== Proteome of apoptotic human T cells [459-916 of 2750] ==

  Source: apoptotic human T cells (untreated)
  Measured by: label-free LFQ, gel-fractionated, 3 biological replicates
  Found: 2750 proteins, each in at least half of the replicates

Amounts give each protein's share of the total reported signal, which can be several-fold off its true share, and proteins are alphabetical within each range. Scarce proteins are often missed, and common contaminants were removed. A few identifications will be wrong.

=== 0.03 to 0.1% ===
Alanine--tRNA ligase, cytoplasmic (AARS1) [P49588]; Aconitate hydratase, mitochondrial (ACO2) [Q99798]; Acyl-coenzyme A thioesterase 13 (ACOT13) [Q9NPJ3]; Actin-related protein 2 (ACTR2) [P61160]; Actin-related protein 3 (ACTR3) [P61158]; Adenylosuccinate lyase (ADSL) [P30566]; Activator of 90 kDa heat shock protein ATPase homolog 1 (AHSA1) [O95433]; AH receptor-interacting protein (AIP) [O00170]; Adenylate kinase 2, mitochondrial (AK2) [P54819]; Fructose-bisphosphate aldolase C (ALDOC) [P09972]; Annexin A5 (ANXA5) [P08758]; Annexin A7 (ANXA7) [P20073]; Actin-related protein 2/3 complex subunit 2 (ARPC2) [O15144]; Histone chaperone ASF1A (ASF1A) [Q9Y294]; Bleomycin hydrolase (BLMH) [Q13867]; BRI3-binding protein (BRI3BP) [Q8WY22]; Multifunctional protein CAD (CAD) [P27708]; Chromobox protein homolog 3 (CBX3) [Q13185]; Cell cycle and apoptosis regulator protein 2 (CCAR2) [Q8N163]; Cyclin-dependent kinase 6 (CDK6) [Q00534]; Cytochrome c oxidase subunit 5B, mitochondrial (COX5B) [P10606]; Quinone oxidoreductase (CRYZ) [Q08257]; Casein kinase II subunit beta (CSNK2B) [P67870]; CTP synthase 1 (CTPS1) [P17812]; Dipeptidyl peptidase 1 (CTSC) [P53634]; Cathepsin D (CTSD) [P07339]; Protein CutA (CUTA) [O60888]; Dolichyl-diphosphooligosaccharide--protein glycosyltransferase 48 kDa subunit (DDOST) [P39656]; Nucleolar RNA helicase 2 (DDX21) [Q9NR30]; Probable ATP-dependent RNA helicase DDX46 (DDX46) [Q7L014].
Probable ATP-dependent RNA helicase DDX5 (DDX5) [P17844]; ATP-dependent RNA helicase DHX15 (DHX15) [O43143]; ATP-dependent RNA helicase A (DHX9) [Q08211]; Protein diaphanous homolog 1 (DIAPH1) [O60610]; Dolichol-phosphate mannosyltransferase subunit 3 (DPM3) [Q9P2X0]; Dipeptidyl peptidase 3 (DPP3) [Q9NY33]; Destrin (DSTN) [P60981]; Dynein light chain 2, cytoplasmic (DYNLL2) [Q96FJ2]; Eukaryotic translation initiation factor 1A, X-chromosomal (EIF1AX) [P47813]; Eukaryotic translation initiation factor 2 subunit 1 (EIF2S1) [P05198]; Eukaryotic translation initiation factor 3 subunit C (EIF3C/EIF3CL) [Q99613]; Eukaryotic translation initiation factor 3 subunit E (EIF3E) [P60228]; Eukaryotic translation initiation factor 3 subunit F (EIF3F) [O00303]; Eukaryotic translation initiation factor 3 subunit G (EIF3G) [O75821]; Eukaryotic translation initiation factor 3 subunit J (EIF3J) [O75822]; Eukaryotic translation initiation factor 3 subunit K (EIF3K) [Q9UBQ5]; Eukaryotic translation initiation factor 3 subunit L (EIF3L) [Q9Y262]; Eukaryotic translation initiation factor 4 gamma 1 (EIF4G1) [Q04637]; Bifunctional glutamate/proline--tRNA ligase (EPRS1) [P07814]; Endoplasmic reticulum resident protein 29 (ERP29) [P30040]; Ena/VASP-like protein (EVL) [Q9UI08]; Peptidyl-prolyl cis-trans isomerase FKBP3 (FKBP3) [Q00688]; Far upstream element-binding protein 1 (FUBP1) [Q96AE4]; Ras GTPase-activating protein-binding protein 1 (G3BP1) [Q13283]; Glucose-6-phosphate 1-dehydrogenase (G6PD) [P11413]; ARF GTPase-activating protein GIT1 (GIT1) [Q9Y2X7]; Glutaredoxin-3 (GLRX3) [O76003]; Glutamate dehydrogenase 1, mitochondrial (GLUD1/GLUD2) [P00367]; GMP synthase [glutamine-hydrolyzing] (GMPS) [P49915]; Eukaryotic peptide chain release factor GTP-binding subunit ERF3A (GSPT1) [P15170].
Histone H2A type 1-C (H2AC6) [Q93077]; Trifunctional enzyme subunit alpha, mitochondrial (HADHA) [P40939]; Trifunctional enzyme subunit beta, mitochondrial (HADHB) [P55084]; Histone acetyltransferase type B catalytic subunit (HAT1) [O14929]; Hepatoma-derived growth factor (HDGF) [P51858]; Hypoxia up-regulated protein 1 (HYOU1) [Q9Y4L1]; Isoleucine--tRNA ligase, cytoplasmic (IARS1) [P41252]; Isocitrate dehydrogenase [NAD] subunit alpha, mitochondrial (IDH3A) [P50213]; Isocitrate dehydrogenase [NAD] subunit beta, mitochondrial (IDH3B) [O43837]; Inositol monophosphatase 1 (IMPA1) [P29218]; Importin-5 (IPO5) [O00410]; Cytosol aminopeptidase (LAP3) [P28838]; Delta(14)-sterol reductase LBR (LBR) [Q14739]; Leucine-rich repeat-containing protein 59 (LRRC59) [Q96AG4]; U6 snRNA-associated Sm-like protein LSm2 (LSM2) [Q9Y333]; U6 snRNA-associated Sm-like protein LSm4 (LSM4) [Q9Y4Z0]; Mitogen-activated protein kinase 1 (MAPK1) [P28482]; DNA replication licensing factor MCM3 (MCM3) [P25205]; DNA replication licensing factor MCM5 (MCM5) [P33992]; NAD-dependent malic enzyme, mitochondrial (ME2) [P23368]; Malectin (MLEC) [Q14165]; Cytochrome c oxidase subunit 2 (MT-CO2) [P00403]; Myosin regulatory light chain 12A (MYL12A/MYL12B/MYL9) [P19105]; N-alpha-acetyltransferase 10 (NAA10) [P41227]; N-alpha-acetyltransferase 50 (NAA50) [Q9GZZ1]; Nucleosome assembly protein 1-like 4 (NAP1L4) [Q99733]; NAD(P)H-hydrate epimerase (NAXE) [Q8NCW5]; Na(+)/H(+) exchange regulatory cofactor NHE-RF1 (NHERF1) [O14745]; Protein NipSnap homolog 1 (NIPSNAP1) [Q9BPW8]; Oxidized purine nucleoside triphosphate hydrolase (NUDT1) [P36639].
ADP-sugar pyrophosphatase (NUDT5) [Q9UKK9]; Nuclear pore membrane glycoprotein 210 (NUP210) [Q8TEM1]; Platelet-activating factor acetylhydrolase IB subunit beta (PAFAH1B1) [P43034]; Poly [ADP-ribose] polymerase 1 (PARP1) [P09874]; Protein-L-isoaspartate(D-aspartate) O-methyltransferase (PCMT1) [P22061]; ATP-dependent 6-phosphofructokinase, platelet type (PFKP) [Q01813]; Profilin-2 (PFN2) [P35080]; PHD finger-like domain-containing protein 5A (PHF5A) [Q7RTV0]; Peptidyl-prolyl cis-trans isomerase-like 1 (PPIL1) [Q9Y3C6]; Serine/threonine-protein phosphatase 2A 65 kDa regulatory subunit A alpha isoform (PPP2R1A) [P30153]; Serine/threonine-protein phosphatase 6 catalytic subunit (PPP6C) [O00743]; Palmitoyl-protein thioesterase 1 (PPT1) [P50897]; Thioredoxin-dependent peroxide reductase, mitochondrial (PRDX3) [P30048]; Prolyl endopeptidase (PREP) [P48147]; cAMP-dependent protein kinase catalytic subunit alpha (PRKACA) [P17612]; Protein kinase C alpha type (PRKCA) [P17252]; Protein arginine N-methyltransferase 5 (PRMT5) [O14744]; Pre-mRNA-processing factor 19 (PRPF19) [Q9UMS4]; Pre-mRNA-processing factor 40 homolog A (PRPF40A) [O75400]; Proteasome subunit beta type-9 (PSMB9) [P28065]; 26S proteasome non-ATPase regulatory subunit 1 (PSMD1) [Q99460]; 26S proteasome non-ATPase regulatory subunit 12 (PSMD12) [O00232]; 26S proteasome non-ATPase regulatory subunit 7 (PSMD7) [P51665]; Poly(U)-binding-splicing factor PUF60 (PUF60) [Q9UHX1]; Ras-related protein Rab-2A (RAB2A) [P61019]; Ras-related protein Rab-8B (RAB8B) [Q92930]; Ras-related C3 botulinum toxin substrate 1 (RAC1) [P63000]; Replication factor C subunit 4 (RFC4) [P35249]; Large ribosomal subunit protein uL16 (RPL10) [P27635]; Large ribosomal subunit protein uL5 (RPL11) [P62913].
Large ribosomal subunit protein eL22 (RPL22) [P35268]; Large ribosomal subunit protein uL23 (RPL23A) [P62750]; Large ribosomal subunit protein eL27 (RPL27) [P61353]; Large ribosomal subunit protein eL28 (RPL28) [P46779]; Small ribosomal subunit protein eS28 (RPS28) [P62857]; Ribonucleoside-diphosphate reductase large subunit (RRM1) [P23921]; SAP domain-containing ribonucleoprotein (SARNP) [P82979]; Signal peptidase complex catalytic subunit SEC11A (SEC11A) [P67812]; Splicing factor 3A subunit 2 (SF3A2) [Q15428]; Splicing factor 3B subunit 1 (SF3B1) [O75533]; Splicing factor 3B subunit 6 (SF3B6) [Q9Y3B4]; Small acidic protein (SMAP) [O00193]; Staphylococcal nuclease domain-containing protein 1 (SND1) [Q7KZF4]; U1 small nuclear ribonucleoprotein A (SNRPA) [P09012]; Signal peptidase complex subunit 2 (SPCS2) [Q15005]; Signal recognition particle 14 kDa protein (SRP14) [P37108]; Signal recognition particle 9 kDa protein (SRP9) [P49458]; Small ubiquitin-related modifier 1 (SUMO1) [P63165]; THUMP domain-containing protein 1 (THUMPD1) [Q9NXG2]; Transmembrane emp24 domain-containing protein 9 (TMED9) [Q9BVK6]; Transmembrane protein 205 (TMEM205) [Q6UW68]; Transmembrane protein 33 (TMEM33) [P57088]; Mitochondrial import receptor subunit TOM20 homolog (TOMM20) [Q15388]; Mitochondrial import receptor subunit TOM22 homolog (TOMM22) [Q9NS69]; Nucleoprotein TPR (TPR) [P12270]; Transcription intermediary factor 1-beta (TRIM28) [Q13263]; Translin-associated protein X (TSNAX) [Q99598]; Tubulin beta-2A chain (TUBB2A/TUBB2B) [Q13885]; Thioredoxin domain-containing protein 5 (TXNDC5) [Q8NBS9]; Thioredoxin reductase 1, cytoplasmic (TXNRD1) [Q16881].
Splicing factor U2AF 35 kDa subunit (U2AF1) [Q01081]; Ubiquitin-conjugating enzyme E2 D3 (UBE2D3) [P61077]; Ubiquitin-conjugating enzyme E2 L3 (UBE2L3) [P68036]; Ubiquitin-conjugating enzyme E2 variant 1 (UBE2V1) [Q13404]; Cytochrome b-c1 complex subunit 1, mitochondrial (UQCRC1) [P31930]; Cytochrome b-c1 complex subunit 8 (UQCRQ) [O14949]; Non-selective voltage-gated ion channel VDAC3 (VDAC3) [Q9Y277]; Vacuolar protein sorting-associated protein 29 (VPS29) [Q9UBQ0]; Vacuolar protein sorting-associated protein 35 (VPS35) [Q96QK1].

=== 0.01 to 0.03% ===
Medium-chain specific acyl-CoA dehydrogenase, mitochondrial (ACADM) [P11310]; Very long-chain specific acyl-CoA dehydrogenase, mitochondrial (ACADVL) [P49748]; Acetyl-CoA acetyltransferase, mitochondrial (ACAT1) [P24752]; Long-chain-fatty-acid--CoA ligase 4 (ACSL4) [O60488]; Proteasomal ubiquitin receptor ADRM1 (ADRM1) [Q16186]; Aminoacyl tRNA synthase complex-interacting multifunctional protein 1 (AIMP1) [Q12904]; Aminoacyl tRNA synthase complex-interacting multifunctional protein 2 (AIMP2) [Q13155]; 4-trimethylaminobutyraldehyde dehydrogenase (ALDH9A1) [P49189]; AP-2 complex subunit alpha-1 (AP2A1) [O95782]; AP-2 complex subunit sigma (AP2S1) [P53680]; Coatomer subunit delta (ARCN1) [P48444]; ADP-ribosylation factor 4 (ARF4) [P18085]; PRA1 family protein 3 (ARL6IP5) [O75915]; Actin-related protein 2/3 complex subunit 1B (ARPC1B) [O15143]; ATPase inhibitor, mitochondrial (ATP5IF1) [Q9UII2]; ATP synthase F(0) complex subunit k, mitochondrial (ATP5MK) [Q96IX5].
V-type proton ATPase subunit E 1 (ATP6V1E1) [P36543]; Beta-2-microglobulin (B2M) [P61769]; Barrier-to-autointegration factor (BANF1) [O75531]; BH3-interacting domain death agonist (BID) [P55957]; Biliverdin reductase A (BLVRA) [P53004]; 3'(2'),5'-bisphosphate nucleotidase 1 (BPNT1) [O95861]; Mitotic checkpoint protein BUB3 (BUB3) [O43684]; eIF5-mimic protein 2 (BZW1) [Q7L1Q6]; Calmodulin-3 (CALM3/CALM2/CALM1) [P0DP25]; Calpain-1 catalytic subunit (CAPN1) [P07384]; Calpain small subunit 1 (CAPNS1) [P04632]; F-actin-capping protein subunit alpha-2 (CAPZA2) [P47755]; T-cell surface glycoprotein CD3 delta chain (CD3D) [P04234]; T-cell surface glycoprotein CD3 epsilon chain (CD3E) [P07766]; Leukocyte surface antigen CD47 (CD47) [Q08722]; Cell division cycle protein 23 homolog (CDC23) [Q9UJX2].
Cysteine and histidine-rich domain-containing protein 1 (CHORDC1) [Q9UHD1]; CDGSH iron-sulfur domain-containing protein 1 (CISD1) [Q9NZ45]; Ceroid-lipofuscinosis neuronal protein 6 (CLN6) [Q9NWW5]; Methylosome subunit pICln (CLNS1A) [P54105]; Clathrin light chain A (CLTA) [P09496]; CCHC-type zinc finger nucleic acid binding protein (CNBP) [P62633]; Cytosolic non-specific dipeptidase (CNDP2) [Q96KP4]; Calponin-2 (CNN2) [Q99439]; Protein canopy homolog 2 (CNPY2) [Q9Y2B0]; Coatomer subunit alpha (COPA) [P53621]; Coatomer subunit beta' (COPB2) [P35606]; COP9 signalosome complex subunit 4 (COPS4) [Q9BT78]; COP9 signalosome complex subunit 8 (COPS8) [Q99627]; Coatomer subunit zeta-1 (COPZ1) [P61923]; Cysteine-rich protein 1 (CRIP1) [P50238]; NADH-cytochrome b5 reductase 3 (CYB5R3) [P00387].
Cytochrome c1, heme protein, mitochondrial (CYC1) [P08574]; Acyl-CoA-binding protein (DBI) [P07108]; Deoxycytidine kinase (DCK) [P27707]; L-xylulose reductase (DCXR) [Q7Z4W1]; ATP-dependent RNA helicase DDX1 (DDX1) [Q92499]; ATP-dependent RNA helicase DDX19A (DDX19A/DDX19B) [Q9NUU7]; ATP-dependent RNA helicase DDX39A (DDX39A) [O00148]; Density-regulated protein (DENR) [O43583]; DnaJ homolog subfamily A member 2 (DNAJA2) [O60884]; DnaJ homolog subfamily C member 2 (DNAJC2) [Q99543]; DnaJ homolog subfamily C member 8 (DNAJC8) [O75937]; DNA (cytosine-5)-methyltransferase 1 (DNMT1) [P26358]; 5-hydroxymethyl-dUMP N-hydrolase (DNPH1) [O43598]; Dihydropyrimidinase-related protein 2 (DPYSL2) [Q16555]; Thymidylate kinase (DTYMK) [P23919]; Cytoplasmic dynein 1 heavy chain 1 (DYNC1H1) [Q14204].
Enoyl-CoA hydratase, mitochondrial (ECHS1) [P30084]; Eukaryotic translation elongation factor 1 epsilon-1 (EEF1E1) [O43324]; Eukaryotic translation initiation factor 1 (EIF1) [P41567]; Translation initiation factor eIF2B subunit alpha (EIF2B1) [Q14232]; Eukaryotic translation initiation factor 4B (EIF4B) [P23588]; Eukaryotic translation initiation factor 4 gamma 2 (EIF4G2) [P78344]; Eukaryotic translation initiation factor 4H (EIF4H) [Q15056]; Eukaryotic translation initiation factor 5B (EIF5B) [O60841]; Eukaryotic translation initiation factor 6 (EIF6) [P56537]; Very long chain fatty acid elongase 5 (ELOVL5) [Q9NYP7]; Transcription and mRNA export factor ENY2 (ENY2) [Q9NPA8]; Electron transfer flavoprotein subunit alpha, mitochondrial (ETFA) [P13804]; Electron transfer flavoprotein subunit beta (ETFB) [P38117]; Phenylalanine--tRNA ligase beta subunit (FARSB) [Q9NSD9]; Fermitin family homolog 3 (FERMT3) [Q86UX7]; Mitochondrial fission 1 protein (FIS1) [Q9Y3D6].
Gamma-aminobutyric acid receptor-associated protein (GABARAP) [O95166]; Gamma-aminobutyric acid receptor-associated protein-like 2 (GABARAPL2) [P60520]; Glutamine amidotransferase-like class 1 domain-containing protein 3, mitochondrial (GATD3) [P0DPI2]; 1,4-alpha-glucan-branching enzyme (GBE1) [Q04446]; Glutamine--fructose-6-phosphate aminotransferase [isomerizing] 1 (GFPT1) [Q06210]; Glucosamine-6-phosphate deaminase 1 (GNPDA1) [P46926]; Growth factor receptor-bound protein 2 (GRB2) [P62993]; Glyoxylate reductase/hydroxypyruvate reductase (GRHPR) [Q9UBQ7]; GrpE protein homolog 1, mitochondrial (GRPEL1) [Q9HAV7]; Glutathione reductase, mitochondrial (GSR) [P00390]; Glutathione S-transferase Mu 1 (GSTM1) [P09488]; Histone H1.2 (H1-2) [P16403]; Hydroxyacylglutathione hydrolase, mitochondrial (HAGH) [Q16775]; Histidine--tRNA ligase, cytoplasmic (HARS1) [P12081]; Host cell factor 1 (HCFC1) [P51610]; Histone deacetylase 2 (HDAC2) [Q92769].
Hepatoma-derived growth factor-related protein 2 (HDGFL2) [Q7Z4V5]; High mobility group protein HMG-I/HMG-Y (HMGA1) [P17096]; Heterogeneous nuclear ribonucleoprotein A0 (HNRNPA0) [Q13151]; Heterogeneous nuclear ribonucleoprotein D-like (HNRNPDL) [O14979]; Heterogeneous nuclear ribonucleoprotein F (HNRNPF) [P52597]; Heterogeneous nuclear ribonucleoprotein M (HNRNPM) [P52272]; Protein Hook homolog 3 (HOOK3) [Q86VS8]; Heat shock 70 kDa protein 1A (HSPA1A/HSPA1B) [P0DMV8]; Isocitrate dehydrogenase [NADP] cytoplasmic (IDH1) [O75874]; Immediate early response 3-interacting protein 1 (IER3IP1) [Q9Y5U9]; Interleukin enhancer-binding factor 3 (ILF3) [Q12906]; Ras GTPase-activating-like protein IQGAP1 (IQGAP1) [P46940]; Kinesin-1 heavy chain (KIF5B) [P33176]; Lysosome-associated membrane glycoprotein 1 (LAMP1) [P11279]; Ragulator complex protein LAMTOR3 (LAMTOR3) [Q9UHA4]; Glutathione S-transferase LANCL1 (LANCL1) [O43813].
Leucine--tRNA ligase, cytoplasmic (LARS1) [Q9P2J5]; LIM and SH3 domain protein 1 (LASP1) [Q14847]; Tyrosine-protein kinase Lck (LCK) [P06239]; Galectin-9 (LGALS9) [O00182]; Vesicular integral-membrane protein VIP36 (LMAN2) [Q12907]; Lamin-B2 (LMNB2) [Q03252]; U6 snRNA-associated Sm-like protein LSm8 (LSM8) [O95777]; Acyl-protein thioesterase 1 (LYPLA1) [O75608]; Complex III assembly factor LYRM7 (LYRM7) [Q5U5X0]; Mitotic spindle assembly checkpoint protein MAD2A (MAD2L1) [Q13257]; Microtubule-associated protein 4 (MAP4) [P27816]; Methionine adenosyltransferase 2 subunit beta (MAT2B) [Q9NZL9]; Matrin-3 (MATR3) [P43243]; Malignant T-cell-amplified sequence 1 (MCTS1) [Q9ULC4]; ER membrane protein complex subunit 5 (MMGT1) [Q8N4V1]; Mitochondrial pyruvate carrier 2 (MPC2) [O95563].
Metastasis-associated protein MTA2 (MTA2) [O94776]; Exosome RNA helicase MTR4 (MTREX) [P42285]; Myeloid-derived growth factor (MYDGF) [Q969H8]; Marginal zone B- and B1-cell-specific protein (MZB1) [Q8WU39]; N-acetylneuraminate-9-phosphate synthase (NANS) [Q9NR45]; Alpha-soluble NSF attachment protein (NAPA) [P54920]; Asparagine--tRNA ligase, cytoplasmic (NARS1) [O43776]; Nuclear cap-binding protein subunit 2 (NCBP2) [P52298]; Cytochrome c oxidase subunit NDUFA4 (NDUFA4) [O00483]; NADH dehydrogenase [ubiquinone] 1 alpha subcomplex subunit 6 (NDUFA6) [P56556]; NADH dehydrogenase [ubiquinone] 1 beta subcomplex subunit 4 (NDUFB4) [O95168]; NADH dehydrogenase [ubiquinone] 1 subunit C2 (NDUFC2/NDUFC2-KCTD14) [O95298]; Ubiquitin-like protein NEDD8 (NEDD8) [Q15843]; Protein NipSnap homolog 2 (NIPSNAP2) [O75323]; Protein NipSnap homolog 3A (NIPSNAP3A) [Q9UFN0]; Omega-amidase NIT2 (NIT2) [Q9NQR4].
NSFL1 cofactor p47 (NSFL1C) [Q9UNZ2]; NudC domain-containing protein 2 (NUDCD2) [Q8WVJ2]; Bis(5'-nucleosyl)-tetraphosphatase [asymmetrical] (NUDT2) [P50583]; Cleavage and polyadenylation specificity factor subunit 5 (NUDT21) [O43809]; OCIA domain-containing protein 2 (OCIAD2) [Q56VL3]; Obg-like ATPase 1 (OLA1) [Q9NTK5]; Polyadenylate-binding protein 1 (PABPC1/PABPC3) [P11940]; Bifunctional 3'-phosphoadenosine 5'-phosphosulfate synthase 1 (PAPSS1) [O43252]; Lymphokine-activated killer T-cell-originated protein kinase (PBK) [Q96KB5]; Programmed cell death protein 10 (PDCD10) [Q9BUL8]; Programmed cell death 6-interacting protein (PDCD6IP) [Q8WUM4]; PDZ and LIM domain protein 1 (PDLIM1) [O00151]; 6-phosphogluconolactonase (PGLS) [O95336]; Phosphoglucomutase-1 (PGM1) [P36871]; Phosphopentomutase (PGM2) [Q96G03]; PHD finger protein 6 (PHF6) [Q8IWS0].
Peptidyl-prolyl cis-trans isomerase NIMA-interacting 4 (PIN4) [Q9Y237]; Phosphatidylinositol transfer protein beta isoform (PITPNB) [P48739]; Plectin (PLEC) [Q15149]; Proteolipid protein 2 (PLP2) [Q04941]; Pyridoxal phosphate homeostasis protein (PLPBP) [O94903]; DNA polymerase epsilon subunit 3 (POLE3) [Q9NRF9]; DNA-directed RNA polymerases I, II, and III subunit RPABC3 (POLR2H) [P52434]; Peptidyl-prolyl cis-trans isomerase F, mitochondrial (PPIF) [P30405]; Protein phosphatase 1G (PPM1G) [O15355]; Serine/threonine-protein phosphatase 5 (PPP5C) [P53041]; PRA1 family protein 2 (PRAF2) [O60831]; Lysosomal Pro-X carboxypeptidase (PRCP) [P42785]; Pre-mRNA-processing-splicing factor 8 (PRPF8) [Q6P2Q9]; Ribose-phosphate pyrophosphokinase 2 (PRPS2) [P11908]; Phosphoribosyl pyrophosphate synthase-associated protein 2 (PRPSAP2) [O60256]; Peroxiredoxin-like 2A (PRXL2A) [Q9BRX8].
Prosaposin (PSAP) [P07602]; 26S proteasome regulatory subunit 4 (PSMC1) [P62191]; 26S proteasome regulatory subunit 7 (PSMC2) [P35998]; 26S proteasome regulatory subunit 8 (PSMC5) [P62195]; 26S proteasome non-ATPase regulatory subunit 10 (PSMD10) [O75832]; 26S proteasome non-ATPase regulatory subunit 11 (PSMD11) [O00231]; 26S proteasome non-ATPase regulatory subunit 14 (PSMD14) [O00487]; 26S proteasome non-ATPase regulatory subunit 3 (PSMD3) [O43242]; 26S proteasome non-ATPase regulatory subunit 4 (PSMD4) [P55036]; 26S proteasome non-ATPase regulatory subunit 6 (PSMD6) [Q15008]; 26S proteasome non-ATPase regulatory subunit 9 (PSMD9) [O00233]; Parathymosin (PTMS) [P20962]; Serine/threonine-protein phosphatase 2A activator (PTPA) [Q15257]; Receptor-type tyrosine-protein phosphatase C (PTPRC) [P08575]; Pyrroline-5-carboxylate reductase 2 (PYCR2) [Q96C36]; Glutamine--tRNA ligase (QARS1) [P47897].
Ras-related protein Rab-39A (RAB39A) [Q14964]; Ras-related protein Rab-5A (RAB5A) [P20339]; mRNA export factor RAE1 (RAE1) [P78406]; Rap1 GTPase-GDP dissociation stimulator 1 (RAP1GDS1) [P52306]; Arginine--tRNA ligase, cytoplasmic (RARS1) [P54136]; Histone-binding protein RBBP7 (RBBP7) [Q16576]; Regulator of chromosome condensation (RCC1) [P18754]; Protein RER1 (RER1) [O15258]; Ribonuclease H2 subunit A (RNASEH2A) [O75792]; Ribonuclease H2 subunit B (RNASEH2B) [Q5TBB1]; Ribonuclease inhibitor (RNH1) [P13489]; Replication protein A 70 kDa DNA-binding subunit (RPA1) [P27694]; Replication protein A 32 kDa subunit (RPA2) [P15927]; Ribose-5-phosphate isomerase (RPIA) [P49247]; Large ribosomal subunit protein uL1 (RPL10A) [P62906]; Large ribosomal subunit protein eL15 (RPL15) [P61313].
Large ribosomal subunit protein eL19 (RPL19) [P84098]; Large ribosomal subunit protein uL15 (RPL27A) [P46776]; Large ribosomal subunit protein eL31 (RPL31) [P62899]; Large ribosomal subunit protein eL34 (RPL34) [P49207]; Large ribosomal subunit protein uL29 (RPL35) [P42766]; Large ribosomal subunit protein eL33 (RPL35A) [P18077]; Large ribosomal subunit protein eL6 (RPL6) [Q02878]; Large ribosomal subunit protein uL30 (RPL7) [P18124]; Large ribosomal subunit protein uL6 (RPL9) [P32969]; Small ribosomal subunit protein uS19 (RPS15) [P62841]; Small ribosomal subunit protein eS24 (RPS24) [P62847]; Small ribosomal subunit protein uS14 (RPS29) [P62273]; Small ribosomal subunit protein eS8 (RPS8) [P62241]; Reticulon-3 (RTN3) [O95197]; RNA transcription, translation and transport factor protein (RTRAF) [Q9Y224]; RuvB-like 1 (RUVBL1) [Q9Y265].
RuvB-like 2 (RUVBL2) [Q9Y230]; Protein SAAL1 (SAAL1) [Q96ER3]; Histone deacetylase complex subunit SAP18 (SAP18) [O00422]; Serine--tRNA ligase, cytoplasmic (SARS1) [P49591]; Succinate dehydrogenase [ubiquinone] flavoprotein subunit, mitochondrial (SDHA) [P31040]; Succinate dehydrogenase [ubiquinone] iron-sulfur subunit, mitochondrial (SDHB) [P21912]; Protein transport protein Sec23B (SEC23B) [Q15437]; Protein transport protein Sec61 subunit alpha isoform 1 (SEC61A1/SEC61A2) [P61619]; Splicing factor 3A subunit 1 (SF3A1) [Q15459]; Splicing factor 3B subunit 2 (SF3B2) [Q13435]; Splicing factor 3B subunit 5 (SF3B5) [Q9BWJ5]; Small glutamine-rich tetratricopeptide repeat-containing protein alpha (SGTA) [O43765]; SH2 domain-containing protein 1A (SH2D1A) [O60880]; Tricarboxylate transport protein, mitochondrial (SLC25A1) [P53007]; Mitochondrial 2-oxoglutarate/malate carrier protein (SLC25A11) [Q02978]; SLC35A4 upstream open reading frame protein (SLC35A4) [L0R6Q1].
Amino acid transporter heavy chain SLC3A2 (SLC3A2) [P08195]; SRA stem-loop-interacting RNA-binding protein, mitochondrial (SLIRP) [Q9GZT3]; Structural maintenance of chromosomes protein 1A (SMC1A) [Q14683]; Structural maintenance of chromosomes protein 2 (SMC2) [O95347]; Structural maintenance of chromosomes protein 4 (SMC4) [Q9NTJ3]; U5 small nuclear ribonucleoprotein 200 kDa helicase (SNRNP200) [O75643]; Small nuclear ribonucleoprotein-associated proteins B and B' (SNRPB/SNRPN) [P14678]; U2 small nuclear ribonucleoprotein B'' (SNRPB2) [P08579]; Small nuclear ribonucleoprotein F (SNRPF) [P62306]; NHP2-like protein 1 (SNU13) [P55769]; Sorting nexin-3 (SNX3) [O60493]; Signal peptidase complex subunit 3 (SPCS3) [P61009]; Sorcin (SRI) [P30626]; Signal recognition particle 19 kDa protein (SRP19) [P09132]; Signal recognition particle subunit SRP68 (SRP68) [Q9UHB9]; Serine/arginine repetitive matrix protein 2 (SRRM2) [Q9UQ35].
Serine/arginine-rich splicing factor 7 (SRSF7) [Q16629]; STE20/SPS1-related proline-alanine-rich protein kinase (STK39) [Q9UEW8]; Activated RNA polymerase II transcriptional coactivator p15 (SUB1) [P53999]; Protein SGT1 homolog (SUGT1) [Q9Y2Z0]; TAR DNA-binding protein 43 (TARDBP) [Q13148]; Tubulin-folding cofactor B (TBCB) [Q99426]; Very-long-chain enoyl-CoA reductase (TECR) [Q9NZ01]; Protein TFG (TFG) [Q92734]; THO complex subunit 3 (THOC3) [Q96J01]; TIP41-like protein (TIPRL) [O75663]; Calcium load-activated calcium channel (TMCO1) [Q9UM00]; Transmembrane emp24 domain-containing protein 10 (TMED10) [P49755]; Transmembrane emp24 domain-containing protein 2 (TMED2) [Q15363]; Thymosin beta-4 (TMSB4X) [P62328]; Transportin-1 (TNPO1) [Q92973]; Mitochondrial import receptor subunit TOM40 homolog (TOMM40) [O96008].
Tumor protein D52 (TPD52) [P55327]; Tripeptidyl-peptidase 2 (TPP2) [P29144]; Targeting protein for Xklp2 (TPX2) [Q9ULW0]; Transformer-2 protein homolog beta (TRA2B) [P62995]; Trafficking protein particle complex subunit 3 (TRAPPC3) [O43617]; Multifunctional methyltransferase subunit TRM112-like protein (TRMT112) [Q9UI30]; Tubulin--tyrosine ligase-like protein 12 (TTLL12) [Q14166]; Tubulin alpha-1A chain (TUBA1A/TUBA3D/TUBA3C/…) [Q71U36]; Elongation factor Tu, mitochondrial (TUFM) [P49411]; Twinfilin-2 (TWF2) [Q6IBS0]; Thioredoxin domain-containing protein 12 (TXNDC12) [O95881]; Thioredoxin-like protein 1 (TXNL1) [O43396]; Splicing factor U2AF 65 kDa subunit (U2AF2) [P26368]; Ubiquitin carboxyl-terminal hydrolase isozyme L3 (UCHL3) [P15374]; Ubiquitin-fold modifier-conjugating enzyme 1 (UFC1) [Q9Y3C8]; UDP-glucose:glycoprotein glucosyltransferase 1 (UGGT1) [Q9NYU2].
Cytochrome b-c1 complex subunit Rieske, mitochondrial (UQCRFS1/UQCRFS1P1) [P47985]; Vesicle-associated membrane protein-associated protein B/C (VAPB) [O95292]; Valine--tRNA ligase (VARS1) [P26640]; Tryptophan--tRNA ligase, cytoplasmic (WARS1) [P23381]; Methylosome protein WDR77 (WDR77) [Q9BQA1]; Pre-mRNA-splicing factor SYF1 (XAB2) [Q9HCS7]; Xaa-Pro aminopeptidase 1 (XPNPEP1) [Q9NQW7]; Exportin-1 (XPO1) [O14980]; Tyrosine--tRNA ligase, cytoplasmic (YARS1) [P54577]; Tyrosine-protein kinase ZAP-70 (ZAP70) [P43403]; Zinc finger CCCH-type antiviral protein 1-like (ZC3HAV1L) [Q96H79].